== Gallus gallus Uncharacterized protein (MAP7D3) ==

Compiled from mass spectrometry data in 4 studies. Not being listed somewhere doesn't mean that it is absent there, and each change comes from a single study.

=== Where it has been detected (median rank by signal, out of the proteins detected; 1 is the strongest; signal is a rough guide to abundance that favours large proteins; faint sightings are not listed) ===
* bursa of Fabricius (Gallus gallus with Reticuloendotheliosis virus): #780 of 5600 (1 study)
* chondrogenic micromass culture: #2600 of 5900 (1 study)
* midbrain: #3200 of 5800 (1 study)
* brain: #4100 of 6300 (1 study)

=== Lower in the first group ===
* day 6 vs day 1 of chondrogenic culture [chondrogenic micromass cultures from chicken embryonic limb bud chondroprogenitor cells]: 1.7× (n=3)